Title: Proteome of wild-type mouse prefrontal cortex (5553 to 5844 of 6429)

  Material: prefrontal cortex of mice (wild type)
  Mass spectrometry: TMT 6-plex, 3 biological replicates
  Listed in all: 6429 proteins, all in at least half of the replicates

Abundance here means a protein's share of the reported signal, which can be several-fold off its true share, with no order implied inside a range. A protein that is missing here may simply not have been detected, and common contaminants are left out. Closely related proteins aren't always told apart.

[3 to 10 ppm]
  Alg5
  Atg2a
  Ccnt1
  Cog1
  Dcaf5
  Dhfr
  Elmod2
  Fam20b
  Keap1
  Las1l
  Map3k13
  Mto1
  Nat9
  Ndufaf6
  Pbrm1
  Phactr4
  Rnf185
  Rpgr
  Rprd2
  Tax1bp3
  Tmem192
  Usp12
  Wls
  Zc3h18

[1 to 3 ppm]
  Abcc4
  Acox3
  Actl6a
  Acvr1
  Adam15
  Adam17
  Adpgk
  Adra1b
  Adra2a
  Afm
  Akap8
  Ambp
  Ankrd33b
  Ap1ar
  Ap1s2
  Apc2
  Asb13
  Atp7a
  Atpaf2
  Atxn7l3b
  Bnip3l
  C8b
  Ccdc134
  Ccdc149
  Cdh22
  Celf3/Celf6
  Cenpe
  Cep131
  Cgref1
  Chrm4
  Clcc1
  Clcn2
  Clns1a
  Cnpy4
  Coch
  Cog8
  Coq4
  Cox11
  Crhbp
  Cttnbp2nl
  Ctu1
  Ctu2
  Cwf19l1
  Dcaf1
  Dennd6a
  Dennd6b
  Dlg5
  Dnajc18
  Dnajc2
  Dnmt1
  Dpf1
  Drp2
  Dusp15
  Dusp22
  Dym
  Dyrk1b
  Ece1
  Echdc2
  Eloa
  Endog
  Engase
  Entrep2
  Epb41l4b
  Epb42
  Exosc7
  Exosc9
  Extl3
  Fam217b
  Fhod3
  Fndc4
  Focad
  Fzd2
  G6pc3
  Gab1
  Ganc
  Gatc
  Git2
  Glra3
  Golm1
  Gorab
  Gpr37
  Gramd1a
  Grn
  Gtf3c5
  Hapln2
  Hemk2
  Hook2
  Ighmbp2
  Il6st
  Inhca
  Inpp4b
  Irgm1
  Irs1
  Itfg2
  Itih2
  Kank2
  Kbtbd3
  Kbtbd4
  Kcnc4
  Kcnd1
  Kcnh3
  Kctd1
  Kdm1a
  Ldah
  Ldb1
  Limk2
  Lonrf2
  Lrrc8d
  Lrrfip1
  Lum
  Lyrm1
  Mad2l1bp
  Man2b1
  Map3k12
  Meak7
  Med17
  Med22
  Med25
  Mettl14
  Mettl9
  Mmgt1
  Mrpl22
  Mrps21
  Myorg
  Myt1l
  Naa38
  Nadk
  Nbdy
  Ncoa2
  Ncor1
  Ndfip2
  Nelfe
  Nfib
  Nfxl1
  Nhlrc3
  Niban1
  Nkrf
  Nme7
  Nprl3
  Nr2c2
  Nsrp1
  Optn
  Orm1/Orm2
  Pbx1
  Pbxip1
  Pcdh8
  Pcmtd2
  Pcsk1
  Pdcd4
  Peli1/Peli2
  Pex1
  Pex11b
  Phkg2
  Phyhd1
  Pik3c2a
  Pld2
  Plekha7
  Plekhm2
  Plekho2
  Plxna3
  Pml
  Pogz
  Polr2d
  Polr3b
  Ppip5k2
  Ppp1r14a
  Ppp2r1b
  Ppp4r2
  Prcp
  Ptar1
  Ptbp3
  Ptcd2
  Ptpn4
  Pycard
  Q8BN57 – Protein C3orf33 homolog
  Q8K039 – Uncharacterized protein KIAA1143 homolog
  Q8R092 – Protein C1orf43 homolog
  R3hcc1
  Raver1
  Rbm45
  Rcor3/Rcor1/Rcor2
  Rftn1
  Rgs8
  Rhbdf1
  Rnasel
  Rnf121
  Rpap1
  Rpe
  Rpp30
  Rrs1
  S100a5
  Saal1
  Saysd1
  Scaf11
  Sde2
  Selenos
  Selenot
  Senp3
  Serf2
  Sft2d2
  Shisa6
  Slc25a29
  Slc25a53
  Slc29a1
  Slc35g2
  Slc39a14
  Slc5a7
  Slc7a11
  Smg8
  Smyd3
  Spag1
  Sparc
  Srbd1
  Srp19
  St3gal5
  St8sia3
  Stac2
  Stag2
  Stambpl1
  Stard3nl
  Stard5
  Stard7
  Stk16
  Stx18
  Suco
  Suds3
  Sun2
  Syndig1
  Szt2
  Taf12
  Tcaf1
  Tceal1
  Tdrp
  Tenm3
  Tgfb1i1
  Thra
  Tk2
  Tlk1
  Tmem145
  Tmem165
  Tmem209
  Tmem222
  Tmem68
  Tpmt
  Trak1
  Trrap
  Ttyh2
  Tubgcp4
  Tut4
  Txndc15
  Uck2
  Ulk2
  Unc13c
  Usp22
  Usp33
  Vamp8
  Vash1
  Vstm2l
  Vxn
  Xrcc6
  Ydjc
  Zbtb16
  Zc3h13
  Zfp91
  Zftraf1
  Znf148
  Znf385a
  Znf532